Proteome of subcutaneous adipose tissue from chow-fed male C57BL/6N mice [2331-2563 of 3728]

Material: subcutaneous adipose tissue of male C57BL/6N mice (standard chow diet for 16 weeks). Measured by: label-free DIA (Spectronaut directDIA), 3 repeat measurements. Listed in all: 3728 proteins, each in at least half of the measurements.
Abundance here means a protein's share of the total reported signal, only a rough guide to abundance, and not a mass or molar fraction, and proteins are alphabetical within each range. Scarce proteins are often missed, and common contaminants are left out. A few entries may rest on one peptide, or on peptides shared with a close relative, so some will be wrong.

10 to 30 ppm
4-aminobutyrate aminotransferase, mitochondrial (Abat) [P61922]; sn-1-specific diacylglycerol lipase ABHD11 (Abhd11) [Q8K4F5]; Protein ABHD15 (Abhd15) [Q5F2F2]; ABI gene family member 3 (Abi3) [Q8BYZ1]; Actin-binding LIM protein 3 (Ablim3) [Q69ZX8]; Acetyl-CoA carboxylase 2 (Acacb) [E9Q4Z2]; Malonate--CoA ligase ACSF3, mitochondrial (Acsf3) [Q3URE1]; 1-acyl-sn-glycerol-3-phosphate acyltransferase gamma (Agpat3) [Q9D517]; Aldo-keto reductase family 1 member D1 (Akr1d1) [Q8VCX1]; Retinaldehyde dehydrogenase 3 (Aldh1a3) [Q9JHW9]; Anaphase-promoting complex subunit 1 (Anapc1) [P53995]; AP-3 complex subunit beta-1 (Ap3b1) [Q9Z1T1]; Apolipoprotein C-I (Apoc1) [P34928]; ADP-ribosylation factor GTPase-activating protein 2 (Arfgap2) [Q99K28]; E3 ubiquitin-protein ligase ARIH1 (Arih1) [Q9Z1K5]; Ataxin-10 (Atxn10) [P28658]; Breast carcinoma-amplified sequence 1 homolog (Bcas1) [Q80YN3]; Bone marrow stromal antigen 2 (Bst2) [Q8R2Q8]; Complement component C8 beta chain (C8b) [Q8BH35]; Cysteine--tRNA ligase, cytoplasmic (Cars1) [Q9ER72]; Coiled-coil and C2 domain-containing protein 1B (Cc2d1b) [Q8BRN9]; CD109 antigen (Cd109) [Q8R422]; CD151 antigen (Cd151) [O35566]; CD44 antigen (Cd44) [P15379]; Cdc42 effector protein 1 (Cdc42ep1) [Q91W92]; Cdc42 effector protein 4 (Cdc42ep4) [Q9JM96]; Cell division cycle 5-like protein (Cdc5l) [Q6A068]; Cingulin-like protein 1 (Cgnl1) [Q6AW69]; Charged multivesicular body protein 1B1 (Chmp1b1) [Q99LU0].
ATP-dependent clpX-like chaperone, mitochondrial (Clpx) [Q9JHS4]; Coatomer subunit gamma-2 (Copg2) [Q9QXK3]; 2-methoxy-6-polyprenyl-1,4-benzoquinol methylase, mitochondrial (Coq5) [Q9CXI0]; Quinone oxidoreductase-like protein 2 (Cryzl2) [Q3UNZ8]; C-terminal-binding protein 2 (Ctbp2) [P56546]; CUE domain-containing protein 1 (Cuedc1) [Q8R3V6]; Cytoplasmic FMR1-interacting protein 1 (Cyfip1) [Q7TMB8]; Death-associated protein 1 (Dap) [Q91XC8]; Dynactin subunit 4 (Dctn4) [Q8CBY8]; ATP-dependent RNA helicase DDX19A (Ddx19a) [Q61655]; Probable ATP-dependent RNA helicase DDX46 (Ddx46) [Q569Z5]; Density-regulated protein (Denr) [Q9CQJ6]; DnaJ homolog subfamily B member 4 (Dnajb4) [Q9D832]; Diphthine methyl ester synthase (Dph5) [Q9CWQ0]; Dihydropyrimidine dehydrogenase [NADP(+)] (Dpyd) [Q8CHR6]; Eosinophil cationic protein 1 (Ear1) [P97426]; Enoyl-CoA delta isomerase 2 (Eci2) [Q9WUR2]; Elongation factor-like GTPase 1 (Efl1) [Q8C0D5]; Protein EFR3 homolog A (Efr3a) [Q8BG67]; Egl nine homolog 1 (Egln1) [Q91YE3]; ER membrane protein complex subunit 1 (Emc1) [Q8C7X2]; Protein 4.1 (Epb41) [P48193]; ERO1-like protein alpha (Ero1a) [Q8R180]; FAS-associated death domain protein (Fadd) [Q61160]; FAS-associated factor 2 (Faf2) [Q3TDN2]; Ubiquitin-like FUBI-ribosomal protein eS30 fusion protein (Fau) [P62862]; F-box only protein 21 (Fbxo21) [Q8VDH1]; Flap endonuclease 1 (Fen1) [P39749]; Four and a half LIM domains protein 2 (Fhl2) [O70433].
Pre-mRNA 3'-end-processing factor FIP1 (Fip1l1) [Q9D824]; Lysosomal alpha-glucosidase (Gaa) [P70699]; Neutral alpha-glucosidase C (Ganc) [Q8BVW0]; Growth arrest-specific protein 7 (Gas7) [Q60780]; Transcriptional repressor p66 alpha (Gatad2a) [Q8CHY6]; Lysosomal acid glucosylceramidase (Gba1) [P17439]; Guanylate-binding protein 6 (Gbp6) [A0A0G2JDV3]; FAD-linked sulfhydryl oxidase ALR (Gfer) [P56213]; Alpha-galactosidase A (Gla) [P51569]; GDP-mannose 4,6 dehydratase (Gmds) [Q8K0C9]; Guanine nucleotide-binding protein subunit alpha-13 (Gna13) [P27601]; Dihydroxyacetone phosphate acyltransferase (Gnpat) [P98192]; Golgi-associated PDZ and coiled-coil motif-containing protein (Gopc) [Q8BH60]; Beta-adrenergic receptor kinase 1 (Grk2) [Q99MK8]; Guanylate cyclase soluble subunit beta-1 (Gucy1b1) [O54865]; Host cell factor 1 (Hcfc1) [Q61191]; Hepatoma-derived growth factor-related protein 2 (Hdgfl2) [Q3UMU9]; Adenosine 5'-monophosphoramidase HINT3 (Hint3) [Q9CPS6]; Hexokinase HKDC1 (Hkdc1) [Q91W97]; Heterogeneous nuclear ribonucleoprotein A0 (Hnrnpa0) [Q9CX86]; Iron-sulfur cluster assembly factor IBA57, mitochondrial (Iba57) [Q8CAK1]; Interferon-activable protein 205-A (Ifi205a) [Q8CGE8]; Interferon-activable protein 211 (Ifi211) [P0DOV1]; Gamma-interferon-inducible lysosomal thiol reductase (Ifi30) [Q9ESY9]; Interferon-induced 35 kDa protein homolog (Ifi35) [Q9D8C4]; Immunoglobulin-binding protein 1 (Igbp1) [Q61249]; Cation-independent mannose-6-phosphate receptor (Igf2r) [Q07113]; Interleukin enhancer-binding factor 2 (Ilf2) [Q9CXY6]; Importin-4 (Ipo4) [Q8VI75].
Pre-mRNA-splicing factor ISY1 homolog (Isy1) [Q69ZQ2]; Inter-alpha-trypsin inhibitor heavy chain H5 (Itih5) [Q8BJD1]; Lysine--tRNA ligase (Kars1) [Q99MN1]; E3 ubiquitin-protein ligase KCMF1 (Kcmf1) [Q80UY2]; Kinesin-like protein KIF1C (Kif1c) [O35071]; Kinesin light chain 2 (Klc2) [O88448]; Importin subunit alpha-3 (Kpna4) [O35343]; Kynurenine--oxoglutarate transaminase 1 (Kyat1) [Q8BTY1]; Leucine--tRNA ligase, cytoplasmic (Lars1) [Q8BMJ2]; Mitochondrial proton/calcium exchanger protein (Letm1) [Q9Z2I0]; VIP36-like protein (Lman2l) [P59481]; Leucine-rich repeat-containing protein 47 (Lrrc47) [Q505F5]; U6 snRNA-associated Sm-like protein LSm2 (Lsm2) [O35900]; Putative RNA-binding protein Luc7-like 2 (Luc7l2) [Q7TNC4]; Lysosomal alpha-mannosidase (Man2b1) [O09159]; Amine oxidase [flavin-containing] B (Maob) [Q8BW75]; MAP7 domain-containing protein 1 (Map7d1) [A2AJI0]; Protein MIX23 (Mix23) [Q8R3Q6]; MOB kinase activator 1A (Mob1a) [Q921Y0]; Diphosphomevalonate decarboxylase (Mvd) [Q99JF5]; Myelin expression factor 2 (Myef2) [Q8C854]; Myoferlin (Myof) [Q69ZN7]; Myomesin-3 (Myom3) [A2ABU4]; Nicotinate phosphoribosyltransferase (Naprt) [Q8CC86]; Arylamine N-acetyltransferase 2 (Nat2) [P50295]; Nuclear cap-binding protein subunit 3 (Ncbp3) [Q8BZR9]; Protein arginine methyltransferase NDUFAF7, mitochondrial (Ndufaf7) [Q9CWG8]; Protein NipSnap homolog 3B (Nipsnap3b) [Q9CQE1]; Nicotinamide/nicotinic acid mononucleotide adenylyltransferase 3 (Nmnat3) [Q99JR6].
Sterol-4-alpha-carboxylate 3-dehydrogenase, decarboxylating (Nsdhl) [Q9R1J0]; Cytosolic purine 5'-nucleotidase (Nt5c2) [Q3V1L4]; Cytosolic 5'-nucleotidase 3A (Nt5c3a) [Q9D020]; Bis(5'-nucleosyl)-tetraphosphatase [asymmetrical] (Nudt2) [P56380]; Nucleoporin Nup43 (Nup43) [P59235]; Dynamin-like GTPase OPA1, mitochondrial (Opa1) [P58281]; Oxysterol-binding protein 1 (Osbp) [Q3B7Z2]; Oxysterol-binding protein-related protein 11 (Osbpl11) [Q8CI95]; 3-oxoacyl-[acyl-carrier-protein] synthase, mitochondrial (Oxsm) [Q9D404]; Platelet-activating factor acetylhydrolase IB subunit alpha1 (Pafah1b3) [Q61205]; Phenylalanine-4-hydroxylase (Pah) [P16331]; Protein PBDC1 (Pbdc1) [Q9D0B6]; PEST proteolytic signal-containing nuclear protein (Pcnp) [Q6P8I4]; Programmed cell death protein 10 (Pdcd10) [Q8VE70]; Programmed cell death protein 6 (Pdcd6) [P12815]; Platelet endothelial cell adhesion molecule (Pecam1) [Q08481]; Phytanoyl-CoA dioxygenase, peroxisomal (Phyh) [O35386]; Peptidase inhibitor 16 (Pi16) [Q9ET66]; Phosphatidylinositol 4-kinase alpha (Pi4ka) [E9Q3L2]; Phosphatidylinositol 3-kinase regulatory subunit alpha (Pik3r1) [P26450]; Presequence protease, mitochondrial (Pitrm1) [Q8K411]; Pyruvate kinase PKLR (Pklr) [P53657]; Pleckstrin homology domain-containing family O member 2 (Plekho2) [Q8K124]; Proteolipid protein 2 (Plp2) [Q9R1Q7]; Protein PML (Pml) [Q60953]; DNA-directed RNA polymerases I, II, and III subunit RPABC3 (Polr2h) [Q923G2]; Serum paraoxonase/arylesterase 2 (Pon2) [Q62086]; Peptidyl-prolyl cis-trans isomerase C (Ppic) [P30412]; Protein phosphatase 1F (Ppm1f) [Q8CGA0].
Protein phosphatase 1 regulatory subunit 12B (Ppp1r12b) [Q8BG95]; Phostensin (Ppp1r18) [Q8BQ30]; Prolyl endopeptidase (Prep) [Q9QUR6]; Serine protease 56 (Prss56) [F2YMG0]; Proteasome subunit beta type-5 (Psmb5) [O55234]; 26S proteasome non-ATPase regulatory subunit 10 (Psmd10) [Q9Z2X2]; 26S proteasome non-ATPase regulatory subunit 12 (Psmd12) [Q9D8W5]; Inactive tyrosine-protein kinase 7 (Ptk7) [Q8BKG3]; Receptor-type tyrosine-protein phosphatase alpha (Ptpra) [P18052]; Peroxidasin homolog (Pxdn) [Q3UQ28]; Rab11 family-interacting protein 5 (Rab11fip5) [Q8R361]; Ras-related protein Rab-4B (Rab4b) [Q91ZR1]; Ran GTPase-activating protein 1 (Rangap1) [P46061]; RNA-binding protein 39 (Rbm39) [Q8VH51]; RNA-binding motif, single-stranded-interacting protein 3 (Rbms3) [Q8BWL5]; Regulator of chromosome condensation (Rcc1) [Q8VE37]; CapZ-interacting protein (Rcsd1) [Q3UZA1]; Retinol dehydrogenase 14 (Rdh14) [Q9ERI6]; RalBP1-associated Eps domain-containing protein 1 (Reps1) [O54916]; Oligoribonuclease, mitochondrial (Rexo2) [Q9D8S4]; Riboflavin kinase (Rfk) [Q8CFV9]; Replication protein A 32 kDa subunit (Rpa2) [Q62193]; Large ribosomal subunit protein eL34 (Rpl34) [Q9D1R9]; Regulation of nuclear pre-mRNA domain-containing protein 1B (Rprd1b) [Q9CSU0]; Small ribosomal subunit protein eS24 (Rps24) [P62849]; Secretory carrier-associated membrane protein 3 (Scamp3) [O35609]; Sec1 family domain-containing protein 1 (Scfd1) [Q8BRF7]; Stromal cell-derived factor 2-like protein 1 (Sdf2l1) [Q9ESP1]; Protein transport protein Sec16A (Sec16a) [E9QAT4].
SEC23-interacting protein (Sec23ip) [Q6NZC7]; Protein adenylyltransferase SelO, mitochondrial (Selenoo) [Q9DBC0]; Actin-histidine N-methyltransferase (Setd3) [Q91WC0]; Splicing factor 3A subunit 3 (Sf3a3) [Q9D554]; NAD-dependent protein deacetylase sirtuin-2 (Sirt2) [Q8VDQ8]; NAD-dependent protein deacylase sirtuin-5, mitochondrial (Sirt5) [Q8K2C6]; Solute carrier family 25 member 35 (Slc25a35) [Q5SWT3]; Solute carrier family 2, facilitated glucose transporter member 1 (Slc2a1) [P17809]; SRA stem-loop-interacting RNA-binding protein, mitochondrial (Slirp) [Q9D8T7]; STE20-like serine/threonine-protein kinase (Slk) [O54988]; Mothers against decapentaplegic homolog 2 (Smad2) [Q62432]; Structural maintenance of chromosomes protein 1A (Smc1a) [Q9CU62]; SNARE-associated protein Snapin (Snapin) [Q9Z266]; Nuclear autoantigen Sp-100 (Sp100) [O35892]; Signal peptidase complex subunit 2 (Spcs2) [Q9CYN2]; Spondin-1 (Spon1) [Q8VCC9]; Spectrin beta chain, erythrocytic (Sptb) [P15508]; Sequestosome-1 (Sqstm1) [Q64337]; Signal transducer and activator of transcription 3 (Stat3) [P42227]; Signal transducer and activator of transcription 5B (Stat5b) [P42232]; Steryl-sulfatase (Sts) [P50427]; Syntaxin-8 (Stx8) [O88983]; Switch-associated protein 70 (Swap70) [Q6A028]; Rho GTPase-activating protein SYDE1 (Syde1) [Q9DBZ9]; Transforming acidic coiled-coil-containing protein 2 (Tacc2) [Q9JJG0]; Tubulin-specific chaperone D (Tbcd) [Q8BYA0]; Tubulin-specific chaperone E (Tbce) [Q8CIV8]; Tubulin-specific chaperone cofactor E-like protein (Tbcel) [Q8C5W3]; Tudor domain-containing protein 7 (Tdrd7) [Q8K1H1].
Testis development-related protein (Tdrp) [Q8C5P7]; Trans-Golgi network integral membrane protein 1 (Tgoln1) [Q62313]; Tight junction protein 2 (Tjp2) [Q9Z0U1]; Transmembrane 9 superfamily member 4 (Tm9sf4) [Q8BH24]; Transmembrane protein 120A (Tmem120a) [Q8C1E7]; Tropomodulin-2 (Tmod2) [Q9JKK7]; TOM1-like protein 2 (Tom1l2) [Q5SRX1]; Torsin-1A-interacting protein 2 (Tor1aip2) [Q8BYU6]; Trafficking protein particle complex subunit 1 (Trappc1) [Q5NCF2]; Trafficking protein particle complex subunit 6B (Trappc6b) [Q9D289]; E3 ubiquitin/ISG15 ligase TRIM25 (Trim25) [Q61510]; Elongation factor Ts, mitochondrial (Tsfm) [Q9CZR8]; Tumor susceptibility gene 101 protein (Tsg101) [Q61187]; Thiosulfate sulfurtransferase (Tst) [P52196]; Uveal autoantigen with coiled-coil domains and ankyrin repeats (Uaca) [Q8CGB3]; SUMO-activating enzyme subunit 2 (Uba2) [Q9Z1F9]; Ubiquitin-like protein 4A (Ubl4a) [P21126]; Uroporphyrinogen decarboxylase (Urod) [P70697]; Uroporphyrinogen-III synthase (Uros) [P51163]; Ubiquitin carboxyl-terminal hydrolase 39 (Usp39) [Q3TIX9]; Ubiquitin carboxyl-terminal hydrolase 4 (Usp4) [P35123]; Vacuolar protein sorting-associated protein 11 homolog (Vps11) [Q91W86]; VPS35 endosomal protein-sorting factor-like (Vps35l) [Q8BWQ6]; Vacuolar protein-sorting-associated protein 36 (Vps36) [Q91XD6]; Vacuolar protein sorting-associated protein 41 homolog (Vps41) [Q5KU39]; Vesicle transport through interaction with t-SNAREs homolog 1B (Vti1b) [O88384]; von Willebrand factor A domain-containing protein 8 (Vwa8) [Q8CC88]; WW domain-binding protein 11 (Wbp11) [Q923D5]; Serine/threonine-protein kinase WNK1 (Wnk1) [P83741].
Exportin-1 (Xpo1) [Q6P5F9].